**SMLR1 (Small leucine-rich protein 1), Homo sapiens [H3BR10]**

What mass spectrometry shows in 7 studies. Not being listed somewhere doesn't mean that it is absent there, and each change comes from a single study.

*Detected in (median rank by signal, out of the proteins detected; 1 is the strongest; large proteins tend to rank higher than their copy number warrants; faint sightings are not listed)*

liver; #3500 of 6100 (3 studies, 2700 to 4100)
HepG2 cells; #4300 of 8500 (3 studies, 3300 to 5400)

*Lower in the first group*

acetaminophen vs DMSO vehicle — human HepG2 hepatoma cells — 2.2-fold (n=3)
diclofenac vs DMSO vehicle — human HepG2 hepatoma cells — 2.9-fold (n=3)